Ras-related protein Rab-5B (RAB5B), Homo sapiens (entries 1 to 245 of 980)

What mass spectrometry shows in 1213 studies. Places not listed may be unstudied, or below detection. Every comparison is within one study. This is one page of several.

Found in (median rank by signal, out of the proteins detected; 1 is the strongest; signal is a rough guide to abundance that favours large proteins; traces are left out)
2-cell embryo  no. 260 of 6100 (1 study)
NCI-H660 cells  no. 370 of 9500 (1 study)
germinal vesicle oocytes  no. 300 of 6000 (1 study)
BE(2)-C cells  no. 360 of 7400 (1 study)
lung microvascular endothelial cells  no. 350 of 4600 (1 study)
brain  no. 420 of 4700 (5 studies, 90 to 1500)
brainstem  no. 390 of 4000 (1 study)
mammary xenograft tumor (Homo sapiens with Mus musculus)  no. 580 of 8100 (1 study)
EBC-1 cells  no. 600 of 7100 (1 study)
blood  no. 320 of 2000 (2 studies, 230 to 400)
blood neutrophils  no. 460 of 3900 (8 studies, middle half 350 to 680)
articular chondrocytes  no. 630 of 7200 (1 study)
gingival crevicular fluid (Homo sapiens with microbial community)  no. 400 of 2500 (1 study)
appendix  no. 380 of 2000 (1 study)
temporal cortex  no. 580 of 4800 (2 studies, 550 to 610)
seminal plasma  no. 240 of 780 (1 study)
skin organoid epidermis  no. 730 of 7100 (1 study)
prostate cancer organoids  no. 750 of 7100 (1 study)
substantia nigra  no. 620 of 4800 (3 studies, 350 to 2800)
carotid artery  no. 430 of 2200 (1 study)
semen  no. 390 of 1800 (1 study)
hepatocyte-like cells  no. 530 of 3300 (1 study)
pheochromocytoma cells  no. 560 of 3600 (1 study)
interventricular septum  no. 700 of 5400 (1 study)
LX-2 cells  no. 820 of 7300 (2 studies, 310 to 1300)
thoracic aorta  no. 810 of 6800 (1 study)
astrocytes  no. 620 of 4000 (3 studies, 470 to 1500)
iPSC-derived midbrain dopaminergic neurons  no. 810 of 6800 (2 studies, 240 to 1400)
bile duct  no. 670 of 4600 (1 study)
oocytes  no. 430 of 1900 (1 study)
VCaP cells  no. 790 of 6300 (2 studies, 540 to 1000)
colon goblet cells  no. 830 of 6800 (1 study)
mature monocyte-derived dendritic cells (Homo sapiens with human herpesvirus 1)  no. 620 of 3800 (1 study)
parietal cortex  no. 610 of 3700 (1 study)
white matter  no. 520 of 2600 (5 studies, 420 to 1100)
IMR-90 cells  no. 920 of 7500 (1 study)
pancreatic β-like cell spheroids  no. 520 of 2400 (1 study)
ReN-derived astrocytes  no. 520 of 2300 (1 study)
right atrial appendage  no. 680 of 3900 (1 study)
UM-UC-3 cells  no. 780 of 5200 (1 study)
infected red blood cells (Plasmodium falciparum with Homo sapiens)  no. 480 of 1900 (1 study)
cholangiocytes  no. 940 of 7500 (1 study)
entorhinal cortex  no. 760 of 4800 (1 study)
kidney tubules  no. 770 of 5000 (1 study)
occipital cortex  no. 680 of 3800 (1 study)
temporal lobe  no. 690 of 3800 (1 study)
frontal cortex  no. 700 of 3900 (4 studies, 470 to 1800)
colorectal adenoma  no. 830 of 5200 (2 studies, 660 to 1000)
ARPE-19 cells  no. 940 of 6600 (2 studies, 290 to 1600)
olfactory mucosa  no. 670 of 3300 (1 study)
KM12C cells  no. 970 of 6800 (1 study)
monocyte-derived mature dendritic cells (Homo sapiens with Human alphaherpesvirus 1)  no. 740 of 3900 (1 study)
skin tumor  no. 960 of 6500 (1 study)
medulla oblongata  no. 650 of 2900 (1 study)
monocyte-derived mature dendritic cells  no. 750 of 3900 (1 study)
colon submucosa/wall  no. 670 of 3000 (1 study)
colon cancer cells  no. 960 of 6100 (1 study)
dermal fibroblasts  no. 930 of 5700 (9 studies, middle half 890 to 1400)
iris  no. 650 of 2800 (1 study)
femoral artery  no. 760 of 3600 (1 study)
iPSC-derived neurons  no. 1100 of 6900 (5 studies, 330 to 4000)
stem cell-derived islets  no. 870 of 4700 (1 study)
brain microvascular endothelial cells  no. 880 of 4900 (5 studies, 580 to 2300)
enteroids  no. 1000 of 6300 (1 study)
KM12SM cells  no. 1100 of 6700 (1 study)
aortic valve  no. 800 of 3800 (1 study)
monocyte-derived mature dendritic cells (Homo sapiens with Human alphaherpesvirus 2)  no. 810 of 3900 (1 study)
QBI-293 cells  no. 1100 of 7000 (1 study)
iPSC-derived dopaminergic neurons  no. 1200 of 8800 (1 study)
mature monocyte-derived dendritic cells  no. 810 of 3800 (1 study)
infrarenal aorta  no. 640 of 2300 (1 study)
mature monocyte-derived dendritic cells (Homo sapiens with human herpesvirus 2)  no. 820 of 3800 (1 study)
urinary bladder  no. 730 of 3100 (2 studies, 590 to 880)
myocardium  no. 710 of 2800 (1 study)
BJ fibroblasts  no. 660 of 2500 (1 study)
pancreatic tumor  no. 1200 of 7600 (3 studies, 1000 to 2000)
glomeruli  no. 830 of 3800 (2 studies, 820 to 840)
epidermal keratinocytes  no. 790 of 3400 (2 studies, 610 to 960)
perirhinal cortex  no. 950 of 4900 (1 study)
placenta  no. 690 of 2500 (1 study)
cerebellum  no. 850 of 3700 (5 studies, 300 to 1700)
induced hepatocytes  no. 1100 of 5900 (1 study)
tumor-associated macrophages  no. 960 of 4700 (2 studies, 610 to 1300)
esophageal epithelium  no. 700 of 2500 (1 study)
sperm  no. 900 of 4000 (7 studies, 410 to 2000)
neural progenitor cells  no. 1100 of 6500 (4 studies, 580 to 1800)
testis  no. 890 of 3900 (2 studies, 700 to 1100)
microglia  no. 1200 of 7200 (1 study)
MCF7-TR cells  no. 520 of 1300 (1 study)
blood outgrowth endothelial cells  no. 1300 of 8300 (1 study)
red blood cells  no. 410 of 800 (4 studies, 290 to 540)
skeletal muscle fibers  no. 670 of 2100 (6 studies, 560 to 1400)
CA1 region of hippocampus  no. 1100 of 5300 (1 study)
heart left ventricle  no. 1100 of 5500 (3 studies, 870 to 2500)
left ventricle myocardium  no. 770 of 2700 (2 studies, 600 to 940)
bronchial epithelial cells (Homo sapiens with Severe acute respiratory syndrome-related coronavirus)  no. 1100 of 5400 (1 study)
retinal pigment epithelium  no. 1300 of 7100 (1 study)
HMy2.C1R cells  no. 1300 of 7700 (1 study)
left atrium  no. 1100 of 5300 (1 study)
iPSC-derived neural stem cells  no. 590 of 1500 (1 study)
CD4+ CAR-T cells  no. 1100 of 5100 (1 study)
cardiac endothelial cells  no. 1400 of 8400 (1 study)
temporal artery  no. 980 of 4200 (1 study)
liver endothelial cells  no. 1400 of 8400 (1 study)
iPSC-derived neural stem cells (Homo sapiens with Dengue virus)  no. 590 of 1500 (1 study)
DKFZ-BT66 cells  no. 1200 of 5700 (1 study)
macrophages  no. 920 of 3600 (2 studies, 390 to 1500)
endometrium  no. 970 of 4000 (1 study)
left ventricle  no. 1100 of 5000 (5 studies, 750 to 2300)
colon  no. 1000 of 4300 (9 studies, middle half 940 to 1200)
retina  no. 990 of 4100 (2 studies, 620 to 1400)
soleus muscle  no. 1100 of 4700 (2 studies, 800 to 1300)
bronchial epithelial cells (Homo sapiens with Severe acute respiratory syndrome coronavirus 2)  no. 1100 of 5400 (1 study)
neutrophils  no. 870 of 3100 (4 studies, 260 to 1600)
HEK293A cells  no. 1100 of 4400 (1 study)
bronchoalveolar lavage fluid  no. 1100 of 4600 (1 study)
occipital artery  no. 1000 of 4200 (1 study)
HEL cells  no. 1200 of 5500 (1 study)
umbilical vein endothelial cells  no. 1200 of 5600 (4 studies, 430 to 2200)
olfactory bulb  no. 890 of 3000 (2 studies, 260 to 1500)
anterior lens capsule  no. 1200 of 5500 (1 study)
bone marrow reticulocytes  no. 670 of 1700 (1 study)
iPSC-derived astrocytes  no. 1300 of 6800 (4 studies, 770 to 1900)
intestinal organoid monolayers (Homo sapiens with microbial community)  no. 1300 of 6300 (1 study)
stratum corneum  no. 970 of 3500 (1 study)
cerebral cortex  no. 1200 of 5500 (5 studies, 460 to 1700)
kidney endothelial cells  no. 1500 of 8500 (1 study)
choroid plexus organoids  no. 1300 of 6300 (1 study)
lung endothelial cells  no. 1500 of 8500 (1 study)
Burkitt lymphoma tumor  no. 1200 of 4900 (1 study)
LGG275 astrocytoma cells  no. 1200 of 5300 (1 study)
hTERT-BJ-5ta fibroblasts  no. 800 of 2300 (1 study)
glioblastoma cells  no. 1200 of 4800 (6 studies, 740 to 3400)
H1299 cells  no. 1400 of 7300 (3 studies, 1300 to 2900)
seminal vesicle  no. 710 of 1800 (1 study)
epiretinal membrane  no. 570 of 1200 (1 study)
gingival fibroblasts (Homo sapiens with Human alphaherpesvirus 1)  no. 1200 of 5200 (1 study)
Flp-In T-REx 293 cells  no. 1500 of 8300 (1 study)
T-ALL cells  no. 1400 of 7500 (1 study)
HMC3 cells  no. 1500 of 8100 (2 studies, 1100 to 1900)
prefrontal cortex  no. 680 of 1600 (3 studies, 680 to 2100)
brain endothelial cells  no. 1600 of 8500 (1 study)
subcutaneous adipose tissue  no. 1100 of 3900 (3 studies, 1000 to 2000)
low-grade serous ovarian cancer cells  no. 1000 of 3400 (1 study)
iPSC-derived neural stem cells (Homo sapiens with Zika virus)  no. 670 of 1500 (1 study)
mitral valve  no. 940 of 3000 (1 study)
Purkinje cells  no. 1000 of 3400 (1 study)
DKFZ-BT40 cells  no. 1300 of 5600 (1 study)
keratinocytes  no. 1100 of 3900 (4 studies, 470 to 1800)
LNCaP AI cells  no. 1400 of 6700 (1 study)
iPSC-derived cortical neurons  no. 1300 of 5500 (2 studies, 1100 to 1500)
cerebral organoids  no. 1300 of 5400 (9 studies, middle half 1000 to 1700)
platelets  no. 1000 of 3300 (6 studies, 590 to 1400)
PSN1 cells  no. 1700 of 8900 (1 study)
H441 cells  no. 1600 of 7600 (3 studies, 1400 to 1600)
bone marrow  no. 1100 of 3800 (2 studies, 1000 to 1200)
jejunal enterocytes  no. 1400 of 6200 (1 study)
cancer-associated fibroblasts  no. 1500 of 6700 (2 studies, 320 to 2600)
C3A cells  no. 1100 of 3400 (1 study)
jejunal enteroids  no. 1500 of 6700 (1 study)
amygdala  no. 750 of 1700 (1 study)
thrombus  no. 870 of 2300 (1 study)
amniotic fluid cells  no. 940 of 2700 (1 study)
glioma stem cells  no. 1500 of 7000 (3 studies, 1000 to 3100)
PC-3 and PC-3M cells  no. 940 of 2600 (1 study)
ovary  no. 1100 of 3600 (2 studies, 410 to 1800)
alveolar type 2 epithelial cells  no. 940 of 2600 (1 study)
BEAS-2B cells  no. 1300 of 5100 (2 studies, 770 to 1900)
dentate gyrus  no. 1300 of 4900 (1 study)
jejunal mucosa  no. 1500 of 6400 (1 study)
middle temporal gyrus  no. 1100 of 3200 (1 study)
colon organoids  no. 1400 of 5400 (2 studies, 1200 to 1500)
organotypic epidermis  no. 1500 of 6700 (1 study)
kidney  no. 1100 of 3600 (6 studies, 170 to 1800)
rectal cancer  no. 1200 of 4000 (1 study)
SW1463 cells  no. 1700 of 8600 (1 study)
brain organoids (Homo sapiens with Oropouche virus)  no. 1400 of 5200 (1 study)
dermis  no. 940 of 2500 (2 studies, 900 to 980)
PL-21 cells  no. 1400 of 5700 (1 study)
amnion  no. 880 of 2100 (1 study)
induced neurons  no. 1500 of 5900 (5 studies, 1000 to 2200)
bone marrow stromal stem cells  no. 1200 of 3700 (1 study)
adrenal gland  no. 1500 of 6300 (3 studies, 610 to 2700)
sensorimotor cortex  no. 1100 of 3200 (1 study)
skeletal muscle  no. 1000 of 2800 (10 studies, middle half 890 to 1300)
hippocampus  no. 1200 of 4100 (4 studies, 770 to 1400)
SGBS preadipocytes  no. 990 of 2600 (1 study)
type 1 skeletal muscle fibers  no. 860 of 1900 (1 study)
iPSC-derived macrophages  no. 1300 of 4500 (4 studies, 1100 to 1600)
3D bone model  no. 1100 of 3300 (1 study)
high-grade glioma  no. 1200 of 3500 (2 studies, 930 to 1400)
blood platelets  no. 1000 of 2600 (4 studies, 560 to 1400)
reticulocytes  no. 680 of 1200 (1 study)
EGI-1 cells  no. 1500 of 5800 (1 study)
MCF10A cells  no. 1600 of 6800 (6 studies, 280 to 3200)
leukemic stem/progenitor cells  no. 1800 of 7800 (1 study)
RERF-LC-KJ cells  no. 1100 of 3300 (1 study)
exocrine pancreas  no. 1500 of 5800 (2 studies, 1500 to 1600)
intestinal epithelial cell monolayers  no. 1500 of 5500 (1 study)
muscle-tendon tissue  no. 1100 of 3000 (1 study)
CD8+ T cell clones  no. 1100 of 2800 (1 study)
HLE-B3 cells  no. 1400 of 4600 (1 study)
COR-L24 cells  no. 1900 of 8500 (1 study)
coronary artery smooth muscle cells  no. 1200 of 3600 (2 studies, 1200 to 1300)
CD4+ T cells  no. 1800 of 7700 (3 studies, 1600 to 1800)
thyroid  no. 930 of 2100 (2 studies, 820 to 1000)
vertebra  no. 1500 of 5700 (1 study)
intervertebral disc  no. 770 of 1400 (1 study)
A673 cells  no. 1600 of 5900 (2 studies, 780 to 2400)
MFM223 and MDA-MB-231 cells  no. 1700 of 6900 (1 study)
breast  no. 1600 of 5900 (3 studies, 1100 to 1800)
patient-derived tumoroids  no. 1700 of 6600 (1 study)
MAST109 cells  no. 1900 of 8700 (1 study)
WI-38 cells  no. 1000 of 2500 (1 study)
mural thrombus  no. 860 of 1700 (1 study)
iPSC-derived cardiomyocytes  no. 1600 of 6000 (7 studies, 1100 to 2900)
astrocytes (Homo sapiens with Human immunodeficiency virus 1 with Severe acute respiratory syndrome coronavirus 2)  no. 1600 of 5600 (1 study)
monocytes (Homo sapiens with Zika virus)  no. 1100 of 2800 (1 study)
bronchial epithelial cells  no. 1300 of 3700 (3 studies, 990 to 1500)
AC16 cells  no. 1700 of 6500 (2 studies, 1100 to 2200)
SK-HEP-1 cells  no. 1300 of 3600 (1 study)
pancreatic cancer cell lines  no. 1300 of 3500 (1 study)
endothelial colony forming cells  no. 1900 of 8300 (1 study)
iPSC-derived cardiac cells  no. 1800 of 6800 (1 study)
THP-1 macrophages  no. 1500 of 4900 (7 studies, 1200 to 2900)
lymphoblastoid cells  no. 1300 of 3600 (2 studies, 1200 to 1400)
chronic lymphocytic leukemia cells  no. 1300 of 3800 (3 studies, 1000 to 1500)
follicular fluid  no. 670 of 980 (1 study)
hepatic progenitor cells  no. 1300 of 3400 (1 study)
Ewing sarcoma cells  no. 1800 of 7300 (1 study)
HEK293T cells (Homo sapiens with Severe acute respiratory syndrome coronavirus 2)  no. 1600 of 5200 (1 study)
tonsil  no. 1300 of 3600 (2 studies, 910 to 1700)
frontal lobe  no. 1200 of 3000 (1 study)
right atrium  no. 1600 of 5200 (2 studies, 1100 to 2100)
RD cells  no. 1900 of 7700 (2 studies)
surgical drain fluid  no. 900 of 1700 (1 study)
stem cell-derived cardiomyocyte aggregates  no. 1400 of 4000 (1 study)
iPSC-derived endothelial cells  no. 1800 of 6700 (1 study)
esophagus  no. 1200 of 2800 (6 studies, 450 to 3200)
SK-OV-3 cells  no. 1500 of 4800 (3 studies, 1100 to 3000)
sputum  no. 1000 of 2200 (2 studies, 860 to 1200)
urine  no. 1000 of 2200 (3 studies, 340 to 1100)
22Rv1 cells  no. 1600 of 5100 (8 studies, middle half 1300 to 2200)
AML blasts  no. 1700 of 5800 (2 studies, 1400 to 1900)
patient-derived glioblastoma cells  no. 1400 of 4100 (1 study)